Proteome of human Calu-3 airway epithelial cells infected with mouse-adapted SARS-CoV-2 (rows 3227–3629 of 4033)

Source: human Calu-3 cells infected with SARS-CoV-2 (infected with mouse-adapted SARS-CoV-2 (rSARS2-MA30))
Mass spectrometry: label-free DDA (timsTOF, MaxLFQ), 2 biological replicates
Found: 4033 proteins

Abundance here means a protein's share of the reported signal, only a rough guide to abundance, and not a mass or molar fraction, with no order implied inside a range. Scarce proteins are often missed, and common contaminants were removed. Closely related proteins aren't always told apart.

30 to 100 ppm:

| gene | name |
| --- | --- |
| AAMP | Angio-associated migratory cell protein |
| AASS | Alpha-aminoadipic semialdehyde synthase, mitochondrial |
| ABCB7 | Iron-sulfur clusters transporter ABCB7, mitochondrial |
| ABCC3 | ATP-binding cassette sub-family C member 3 |
| ADI1 | Acireductone dioxygenase |
| ADISSP | Adipose-secreted signaling protein |
| AKTIP | AKT-interacting protein |
| AMDHD2 | N-acetylglucosamine-6-phosphate deacetylase |
| AMFR | E3 ubiquitin-protein ligase AMFR |
| ANAPC7 | Anaphase-promoting complex subunit 7 |
| AP3M2 | AP-3 complex subunit mu-2 |
| APAF1 | Apoptotic protease-activating factor 1 |
| APTX | Aprataxin |
| ARHGAP5 | Rho GTPase-activating protein 5 |
| ARL2 | ADP-ribosylation factor-like protein 2 |
| ARPIN | Arpin |
| ATG7 | Ubiquitin-like modifier-activating enzyme ATG7 |
| ATP6V1G1 | V-type proton ATPase subunit G 1 |
| ATR | Serine/threonine-protein kinase ATR |
| BCKDHA | 2-oxoisovalerate dehydrogenase subunit alpha, mitochondrial |
| BET1 | BET1 homolog |
| BLOC1S3 | Biogenesis of lysosome-related organelles complex 1 subunit 3 |
| BUD31 | Protein BUD31 homolog |
| C15orf40 | UPF0235 protein C15orf40 |
| CAMLG | Guided entry of tail-anchored proteins factor CAMLG |
| CAV2 | Caveolin-2 |
| CCNC | Cyclin-C |
| CCNL1 | Cyclin-L1 |
| CDC27 | Cell division cycle protein 27 homolog |
| CDCP1 | CUB domain-containing protein 1 |
| CDK16 | Cyclin-dependent kinase 16 |
| CHCHD3 | MICOS complex subunit MIC19 |
| CHMP3 | Charged multivesicular body protein 3 |
| CHMP7 | Charged multivesicular body protein 7 |
| CIP2A | Protein CIP2A |
| CLDN7 | Claudin-7 |
| CLPP | ATP-dependent Clp protease proteolytic subunit, mitochondrial |
| COG1 | Conserved oligomeric Golgi complex subunit 1 |
| CSNK1D | Casein kinase I isoform delta |
| CTTNBP2NL | CTTNBP2 N-terminal-like protein |
| CXCL5 | C-X-C motif chemokine 5 |
| CYBA | Cytochrome b-245 light chain |
| CYP20A1 | Cytochrome P450 20A1 |
| DCK | Deoxycytidine kinase |
| DDX10 | Probable ATP-dependent RNA helicase DDX10 |
| DENR | Density-regulated protein |
| DGKA | Diacylglycerol kinase alpha |
| DHRS11 | Dehydrogenase/reductase SDR family member 11 |
| DHX8 | ATP-dependent RNA helicase DHX8 |
| DICER1 | Endoribonuclease Dicer |
| DIMT1 | Dimethyladenosine transferase |
| DIS3L2 | DIS3-like exonuclease 2 |
| DNAJC5 | DnaJ homolog subfamily C member 5 |
| EPS8L3 | Epidermal growth factor receptor kinase substrate 8-like protein 3 |
| ERBB3 | Receptor tyrosine-protein kinase erbB-3 |
| EXOSC9 | Exosome complex component RRP45 |
| FAM83D | Protein FAM83D |
| FAM98C | Protein FAM98C |
| FANCD2 | Fanconi anemia group D2 protein |
| FBXO21 | F-box only protein 21 |
| G6PC3 | Glucose-6-phosphatase 3 |
| GABARAPL2 | Gamma-aminobutyric acid receptor-associated protein-like 2 |
| GADD45GIP1 | Large ribosomal subunit protein mL64 |
| GALNT7 | N-acetylgalactosaminyltransferase 7 |
| GATB | Glutamyl-tRNA(Gln) amidotransferase subunit B, mitochondrial |
| GK5 | Glycerol kinase 5 |
| GLE1 | mRNA export factor GLE1 |
| GLUD2 | Glutamate dehydrogenase 2, mitochondrial |
| GMFB | Glia maturation factor beta |
| GOLGA4 | Golgin subfamily A member 4 |
| GOLM1 | Golgi membrane protein 1 |
| GOSR1 | Golgi SNAP receptor complex member 1 |
| GOSR2 | Golgi SNAP receptor complex member 2 |
| GPR89A | Golgi pH regulator A |
| GPX4 | Phospholipid hydroperoxide glutathione peroxidase GPX4 |
| GSDMB | Gasdermin-B |
| HELZ2 | 3'-5' exoribonuclease HELZ2 |
| HINT3 | Adenosine 5'-monophosphoramidase HINT3 |
| HOOK1 | Protein Hook homolog 1 |
| HS3ST1 | Heparan sulfate glucosamine 3-O-sulfotransferase 1 |
| IFIH1 | Interferon-induced helicase C domain-containing protein 1 |
| IKBIP | Inhibitor of nuclear factor kappa-B kinase-interacting protein |
| IL1RAP | Interleukin-1 receptor accessory protein |
| INTS14 | Integrator complex subunit 14 |
| JPT2 | Jupiter microtubule associated homolog 2 |
| KIDINS220 | Kinase D-interacting substrate of 220 kDa |
| KIF22 | Kinesin-like protein KIF22 |
| KIF2C | Kinesin-like protein KIF2C |
| KIFAP3 | Kinesin-associated protein 3 |
| KLC4 | Kinesin light chain 4 |
| LCMT1 | Leucine carboxyl methyltransferase 1 |
| LHPP | Phospholysine phosphohistidine inorganic pyrophosphate phosphatase |
| LPCAT1 | Lysophosphatidylcholine acyltransferase 1 |
| LRP8 | Low-density lipoprotein receptor-related protein 8 |
| LSG1 | Large subunit GTPase 1 homolog |
| LSM4 | U6 snRNA-associated Sm-like protein LSm4 |
| LYZ | Lysozyme C |
| MAPKAPK3 | MAP kinase-activated protein kinase 3 |
| MED24 | Mediator of RNA polymerase II transcription subunit 24 |
| MICU2 | Calcium uptake protein 2, mitochondrial |
| MLYCD | Malonyl-CoA decarboxylase, mitochondrial |
| MOCOS | Molybdenum cofactor sulfurase |
| MPV17 | Mitochondrial inner membrane protein Mpv17 |
| MRPL12 | Large ribosomal subunit protein bL12m |
| MRPL41 | Large ribosomal subunit protein mL41 |
| MRPS11 | Small ribosomal subunit protein uS11m |
| MRPS16 | Small ribosomal subunit protein bS16m |
| MRPS18A | Large ribosomal subunit protein mL66 |
| MRPS23 | Small ribosomal subunit protein mS23 |
| MRPS34 | Small ribosomal subunit protein mS34 |
| MYO19 | Unconventional myosin-XIX |
| NAA50 | N-alpha-acetyltransferase 50 |
| NAGA | Alpha-N-acetylgalactosaminidase |
| NCAPG2 | Condensin-2 complex subunit G2 |
| NCK1 | SH2/SH3 adapter protein NCK1 |
| NEU1 | Sialidase-1 |
| NOL10 | Nucleolar protein 10 |
| NOL7 | U3 small nucleolar RNA-associated protein NOL7 |
| NT5C3B | 7-methylguanosine phosphate-specific 5'-nucleotidase |
| NT5DC3 | 5'-nucleotidase domain-containing protein 3 |
| NUDT15 | Nucleotide triphosphate diphosphatase NUDT15 |
| OAS2 | 2'-5'-oligoadenylate synthase 2 |
| OXA1L | Mitochondrial inner membrane protein OXA1L |
| PALS1 | Protein PALS1 |
| PANK4 | 4'-phosphopantetheine phosphatase |
| PANX1 | Pannexin-1 |
| PAWR | PRKC apoptosis WT1 regulator protein |
| PCDH1 | Protocadherin-1 |
| PCIF1 | mRNA (2'-O-methyladenosine-N(6)-)-methyltransferase |
| PDAP1 | 28 kDa heat- and acid-stable phosphoprotein |
| PDPK1 | 3-phosphoinositide-dependent protein kinase 1 |
| PEX16 | Peroxisomal membrane protein PEX16 |
| PFDN5 | Prefoldin subunit 5 |
| PHF5A | PHD finger-like domain-containing protein 5A |
| PHKG2 | Phosphorylase b kinase gamma catalytic chain, liver/testis isoform |
| PIEZO1 | Piezo-type mechanosensitive ion channel component 1 |
| PIP4K2B | Phosphatidylinositol 5-phosphate 4-kinase type-2 beta |
| PLD1 | Phospholipase D1 |
| PLEK2 | Pleckstrin-2 |
| POGZ | Pogo transposable element with ZNF domain |
| POLD2 | DNA polymerase delta subunit 2 |
| POLR1E | DNA-directed RNA polymerase I subunit RPA49 |
| POLR2G | DNA-directed RNA polymerase II subunit RPB7 |
| PPP1R21 | Protein phosphatase 1 regulatory subunit 21 |
| PPP2R1B | Serine/threonine-protein phosphatase 2A 65 kDa regulatory subunit A beta isoform |
| PPP2R5C | Serine/threonine-protein phosphatase 2A 56 kDa regulatory subunit gamma isoform |
| PPT1 | Palmitoyl-protein thioesterase 1 |
| PRCC | Proline-rich protein PRCC |
| PTPRJ | Receptor-type tyrosine-protein phosphatase eta |
| PVR | Poliovirus receptor |
| RAC2 | Ras-related C3 botulinum toxin substrate 2 |
| RHOG | Rho-related GTP-binding protein RhoG |
| RINT1 | RAD50-interacting protein 1 |
| RIOX1 | Ribosomal oxygenase 1 |
| RPRD2 | Regulation of nuclear pre-mRNA domain-containing protein 2 |
| RRP7A | Ribosomal RNA-processing protein 7 homolog A |
| RRP8 | Ribosomal RNA-processing protein 8 |
| SAFB | Scaffold attachment factor B1 |
| SART1 | U4/U6.U5 tri-snRNP-associated protein 1 |
| SCAF1 | Splicing factor, arginine/serine-rich 19 |
| SCLY | Selenocysteine lyase |
| SEC62 | Translocation protein SEC62 |
| SEL1L3 | Protein sel-1 homolog 3 |
| SFXN2 | Sideroflexin-2 |
| SH2D3A | SH2 domain-containing protein 3A |
| SH3GL1 | Endophilin-A2 |
| SLC25A15 | Mitochondrial ornithine transporter 1 |
| SLC7A1 | High affinity cationic amino acid transporter 1 |
| SLMAP | Sarcolemmal membrane-associated protein |
| SMAP1 | Stromal membrane-associated protein 1 |
| SMARCB1 | SWI/SNF-related matrix-associated actin-dependent regulator of chromatin subfamily B member 1 |
| SMARCC1 | SWI/SNF complex subunit SMARCC1 |
| SMG1 | Serine/threonine-protein kinase SMG1 |
| SMNDC1 | Survival of motor neuron-related-splicing factor 30 |
| SNTB2 | Beta-2-syntrophin |
| SNX17 | Sorting nexin-17 |
| SOD3 | Extracellular superoxide dismutase [Cu-Zn] |
| SON | Protein SON |
| SP100 | Nuclear autoantigen Sp-100 |
| STAM | Signal transducing adapter molecule 1 |
| STAT5B | Signal transducer and activator of transcription 5B |
| STX12 | Syntaxin-12 |
| SUPV3L1 | ATP-dependent RNA helicase SUPV3L1, mitochondrial |
| SUZ12 | Polycomb protein SUZ12 |
| SYK | Tyrosine-protein kinase SYK |
| SYNRG | Synergin gamma |
| TANC1 | Protein TANC1 |
| TANGO2 | Transport and Golgi organization protein 2 homolog |
| TASOR | Protein TASOR |
| TBC1D10A | TBC1 domain family member 10A |
| TBC1D22A | TBC1 domain family member 22A |
| TEP1 | Telomerase protein component 1 |
| TEX264 | Testis-expressed protein 264 |
| THADA | tRNA (32-2'-O)-methyltransferase regulator THADA |
| THUMPD3 | tRNA (guanine(6)-N(2))-methyltransferase THUMP3 |
| TIMM17B | Mitochondrial import inner membrane translocase subunit Tim17-B |
| TK2 | Thymidine kinase 2, mitochondrial |
| TMEM126A | Transmembrane protein 126A |
| TMEM30A | Cell cycle control protein 50A |
| TMEM38A | Trimeric intracellular cation channel type A |
| TMEM38B | Trimeric intracellular cation channel type B |
| TMEM68 | DGAT1/2-independent enzyme synthesizing storage lipids |
| TMLHE | Trimethyllysine dioxygenase, mitochondrial |
| TNFRSF10A | Tumor necrosis factor receptor superfamily member 10A |
| TOE1 | Target of EGR1 protein 1 |
| TOR1B | Torsin-1B |
| TRAPPC3 | Trafficking protein particle complex subunit 3 |
| TRAPPC4 | Trafficking protein particle complex subunit 4 |
| TRIM56 | E3 ubiquitin-protein ligase TRIM56 |
| TRIOBP | TRIO and F-actin-binding protein |
| TRUB1 | Pseudouridylate synthase TRUB1 |
| TTC4 | Tetratricopeptide repeat protein 4 |
| TUBGCP2 | Gamma-tubulin complex component 2 |
| UBE2G1 | Ubiquitin-conjugating enzyme E2 G1 |
| UBE2Q1 | Ubiquitin-conjugating enzyme E2 Q1 |
| UBP1 | Upstream-binding protein 1 |
| UBR1 | E3 ubiquitin-protein ligase UBR1 |
| UBR5 | E3 ubiquitin-protein ligase UBR5 |
| UGCG | Ceramide glucosyltransferase |
| URB1 | Nucleolar pre-ribosomal-associated protein 1 |
| USP34 | Ubiquitin carboxyl-terminal hydrolase 34 |
| UTP18 | U3 small nucleolar RNA-associated protein 18 homolog |
| UXS1 | UDP-glucuronic acid decarboxylase 1 |
| VCPIP1 | Deubiquitinating protein VCPIP1 |
| VWA8 | von Willebrand factor A domain-containing protein 8 |
| WIPF2 | WAS/WASL-interacting protein family member 2 |
| WIPI1 | WD repeat domain phosphoinositide-interacting protein 1 |
| YTHDC1 | YTH domain-containing protein 1 |
| ZKSCAN1 | Zinc finger protein with KRAB and SCAN domains 1 |
| ZMYM3 | Zinc finger MYM-type protein 3 |
| ZNF185 | Zinc finger protein 185 |
| ZNF384 | Zinc finger protein 384 |
| ZNF512B | Zinc finger protein 512B |
| ZWILCH | Protein zwilch homolog |

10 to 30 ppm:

| gene | description |
| --- | --- |
| ACP2 | Lysosomal acid phosphatase |
| ACYP1 | Acylphosphatase-1 |
| ANO10 | Anoctamin-10 |
| ARHGAP17 | Rho GTPase-activating protein 17 |
| ARK2N | Protein ARK2N |
| ARV1 | Protein ARV1 |
| ASAP1 | Arf-GAP with SH3 domain, ANK repeat and PH domain-containing protein 1 |
| ASRGL1 | Isoaspartyl peptidase/L-asparaginase |
| ATG5 | Autophagy protein 5 |
| BAG4 | BAG family molecular chaperone regulator 4 |
| BCKDHB | 2-oxoisovalerate dehydrogenase subunit beta, mitochondrial |
| BMP2K | BMP-2-inducible protein kinase |
| BNIP1 | Vesicle transport protein SEC20 |
| BSCL2 | Seipin |
| CASP10 | Caspase-10 |
| CCNA2 | Cyclin-A2 |
| CENPV | Centromere protein V |
| CHCHD6 | MICOS complex subunit MIC25 |
| CHD1 | Chromodomain-helicase-DNA-binding protein 1 |
| CHMP1A | Charged multivesicular body protein 1a |
| CKAP2 | Cytoskeleton-associated protein 2 |
| COMMD1 | COMM domain-containing protein 1 |
| COX15 | Heme A synthase COX15 |
| CPTP | Ceramide-1-phosphate transfer protein |
| CTSZ | Cathepsin Z |
| CUTA | Protein CutA |
| CYTH3 | Cytohesin-3 |
| DAB2IP | Disabled homolog 2-interacting protein |
| DCAF7 | DDB1- and CUL4-associated factor 7 |
| DDAH2 | Putative hydrolase DDAH2 |
| DENND10 | DENN domain-containing protein 10 |
| DHRS4 | Dehydrogenase/reductase SDR family member 4 |
| DNTTIP2 | Deoxynucleotidyltransferase terminal-interacting protein 2 |
| DOCK6 | Dedicator of cytokinesis protein 6 |
| DYNLL2 | Dynein light chain 2, cytoplasmic |
| EIF2D | Eukaryotic translation initiation factor 2D |
| ELAC2 | Zinc phosphodiesterase ELAC protein 2 |
| EMC7 | Endoplasmic reticulum membrane protein complex subunit 7 |
| ENPP4 | Bis(5'-adenosyl)-triphosphatase ENPP4 |
| ENPP5 | Ectonucleotide pyrophosphatase/phosphodiesterase family member 5 |
| ETNK1 | Ethanolamine kinase 1 |
| EXOSC5 | Exosome complex component RRP46 |
| FAM210A | Protein FAM210A |
| FAR2 | Fatty acyl-CoA reductase 2 |
| FKBP8 | Peptidyl-prolyl cis-trans isomerase FKBP8 |
| FOXRED1 | FAD-dependent oxidoreductase domain-containing protein 1 |
| GATAD2A | Transcriptional repressor p66-alpha |
| GIT1 | ARF GTPase-activating protein GIT1 |
| GNPAT | Dihydroxyacetone phosphate acyltransferase |
| GPAT4 | Glycerol-3-phosphate acyltransferase 4 |
| GPN1 | GPN-loop GTPase 1 |
| GRIPAP1 | GRIP1-associated protein 1 |
| GSTCD | Glutathione S-transferase C-terminal domain-containing protein |
| GTF3C4 | General transcription factor 3C polypeptide 4 |
| GTF3C5 | General transcription factor 3C polypeptide 5 |
| GTSF1 | Gametocyte-specific factor 1 |
| HDGFL3 | Hepatoma-derived growth factor-related protein 3 |
| HIGD2A | HIG1 domain family member 2A, mitochondrial |
| HIRIP3 | HIRA-interacting protein 3 |
| HSPA14 | Heat shock 70 kDa protein 14 |
| HYI | Putative hydroxypyruvate isomerase |
| HYKK | Hydroxylysine kinase |
| ICAM1 | Intercellular adhesion molecule 1 |
| IFIT1 | Antiviral innate immune response effector IFIT1 |
| IK | Protein Red |
| IMPACT | Protein IMPACT |
| INTS4 | Integrator complex subunit 4 |
| IRF2BP1 | Interferon regulatory factor 2-binding protein 1 |
| JMJD7 | Bifunctional peptidase and (3S)-lysyl hydroxylase JMJD7 |
| KIFC1 | Kinesin-like protein KIFC1 |
| MAD1L1 | Mitotic spindle assembly checkpoint protein MAD1 |
| MALT1 | Mucosa-associated lymphoid tissue lymphoma translocation protein 1 |
| MAP4K4 | Mitogen-activated protein kinase kinase kinase kinase 4 |
| MARS2 | Methionine--tRNA ligase, mitochondrial |
| MDP1 | Magnesium-dependent phosphatase 1 |
| METTL26 | Methyltransferase-like 26 |
| MIA3 | Transport and Golgi organization protein 1 homolog |
| MPHOSPH8 | M-phase phosphoprotein 8 |
| MPZL1 | Myelin protein zero-like protein 1 |
| MRE11 | Double-strand break repair protein MRE11 |
| MRPL40 | Large ribosomal subunit protein mL40 |
| MRPL50 | Large ribosomal subunit protein mL50 |
| MRPL58 | Large ribosomal subunit protein mL62 |
| MRPS17 | Small ribosomal subunit protein uS17m |
| MTHFS | 5-formyltetrahydrofolate cyclo-ligase |
| NBR1 | Next to BRCA1 gene 1 protein |
| NDUFAF7 | Protein arginine methyltransferase NDUFAF7, mitochondrial |
| NECAP2 | Adaptin ear-binding coat-associated protein 2 |
| NECTIN2 | Nectin-2 |
| NEO1 | Neogenin |
| NFS1 | Cysteine desulfurase |
| NOP9 | Nucleolar protein 9 |
| NOSIP | Nitric oxide synthase-interacting protein |
| NSA2 | Ribosome biogenesis protein NSA2 homolog |
| NUCB2 | Nucleobindin-2 |
| NXF1 | Nuclear RNA export factor 1 |
| OBSL1 | Obscurin-like protein 1 |
| OGFOD1 | Prolyl 3-hydroxylase OGFOD1 |
| OTUB2 | Ubiquitin thioesterase OTUB2 |
| PACS1 | Phosphofurin acidic cluster sorting protein 1 |
| PALMD | Palmdelphin |
| PAPSS2 | Bifunctional 3'-phosphoadenosine 5'-phosphosulfate synthase 2 |
| PCBD2 | Pterin-4-alpha-carbinolamine dehydratase 2 |
| PFDN6 | Prefoldin subunit 6 |
| PGGT1B | Geranylgeranyl transferase type-1 subunit beta |
| PHACTR4 | Phosphatase and actin regulator 4 |
| PHLDA2 | Pleckstrin homology-like domain family A member 2 |
| PLEKHA7 | Pleckstrin homology domain-containing family A member 7 |
| PLP2 | Proteolipid protein 2 |
| PMEPA1 | Protein TMEPAI |
| POLR1G | DNA-directed RNA polymerase I subunit RPA34 |
| POP4 | Ribonuclease P protein subunit p29 |
| PPIF | Peptidyl-prolyl cis-trans isomerase F, mitochondrial |
| PPIL3 | Peptidyl-prolyl cis-trans isomerase-like 3 |
| PPIL4 | Peptidyl-prolyl cis-trans isomerase-like 4 |
| PPP1R10 | Serine/threonine-protein phosphatase 1 regulatory subunit 10 |
| PPP1R2 | Protein phosphatase inhibitor 2 |
| PROCR | Endothelial protein C receptor |
| PRORP | Mitochondrial ribonuclease P catalytic subunit |
| PUS1 | Pseudouridylate synthase 1 homolog |
| PYM1 | Partner of Y14 and mago |
| RAB27A | Ras-related protein Rab-27A |
| RAB2B | Ras-related protein Rab-2B |
| RBM17 | Splicing factor 45 |
| RNF123 | E3 ubiquitin-protein ligase RNF123 |
| RRP1 | Ribosomal RNA processing protein 1 homolog A |
| RXRB | Retinoic acid receptor RXR-beta |
| SDC1 | Syndecan-1 |
| SDSL | Serine dehydratase-like |
| SERPINB8 | Serpin B8 |
| SH3PXD2B | SH3 and PX domain-containing protein 2B |
| SLC12A7 | Solute carrier family 12 member 7 |
| SLC9A7 | Sodium/hydrogen exchanger 7 |
| SMARCAD1 | SWI/SNF-related matrix-associated actin-dependent regulator of chromatin subfamily A containing DEAD/H box 1 |
| SNF8 | Vacuolar-sorting protein SNF8 |
| SNTB1 | Beta-1-syntrophin |
| SNW1 | SNW domain-containing protein 1 |
| SNX14 | Sorting nexin-14 |
| SOX9 | Transcription factor SOX-9 |
| SRP19 | Signal recognition particle 19 kDa protein |
| STAM2 | Signal transducing adapter molecule 2 |
| STUB1 | E3 ubiquitin-protein ligase CHIP |
| TCEAL4 | Transcription elongation factor A protein-like 4 |
| TFIP11 | Tuftelin-interacting protein 11 |
| THYN1 | Thymocyte nuclear protein 1 |
| TMA16 | Translation machinery-associated protein 16 |
| TMEM201 | Transmembrane protein 201 |
| TOMM20 | Mitochondrial import receptor subunit TOM20 homolog |
| TP53BP1 | TP53-binding protein 1 |
| TPBG | Trophoblast glycoprotein |
| TRADD | Tumor necrosis factor receptor type 1-associated DEATH domain protein |
| TRAPPC6B | Trafficking protein particle complex subunit 6B |
| TSEN34 | tRNA-splicing endonuclease subunit Sen34 |
| TSPYL1 | Testis-specific Y-encoded-like protein 1 |
| TTC19 | Tetratricopeptide repeat protein 19, mitochondrial |
| TTI2 | TELO2-interacting protein 2 |
| UBR3 | E3 ubiquitin-protein ligase UBR3 |
| VAMP3 | Vesicle-associated membrane protein 3 |
| VAMP7 | Vesicle-associated membrane protein 7 |
| VPS33A | Vacuolar protein sorting-associated protein 33A |
| VPS37A | Vacuolar protein sorting-associated protein 37A |
| WDR33 | pre-mRNA 3' end processing protein WDR33 |
| WDSUB1 | WD repeat, SAM and U-box domain-containing protein 1 |
| YTHDF2 | YTH domain-containing family protein 2 |
| YY1 | Transcriptional repressor protein YY1 |
| ZC3HC1 | Zinc finger C3HC-type protein 1 |
| ZDHHC13 | Palmitoyltransferase ZDHHC13 |
| ZNF532 | Zinc finger protein 532 |
| ZNF638 | Zinc finger protein 638 |